## gyrA (DNA gyrase subunit A) in Mycobacterium tuberculosis

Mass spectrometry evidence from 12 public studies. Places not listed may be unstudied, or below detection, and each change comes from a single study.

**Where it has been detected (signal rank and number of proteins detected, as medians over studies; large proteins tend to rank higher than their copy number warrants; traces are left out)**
  cultured cells  #180 of 2000 (11 studies, middle half 100 to 310)

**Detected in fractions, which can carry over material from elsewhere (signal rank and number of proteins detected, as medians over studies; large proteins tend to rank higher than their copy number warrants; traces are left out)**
  cultured cells, inner membrane domain  #34 of 570 (1 study)

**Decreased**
  clinical isolate (SW series) vs H37Rv [Mycobacterium tuberculosis cultures]: 3.9× (n=2)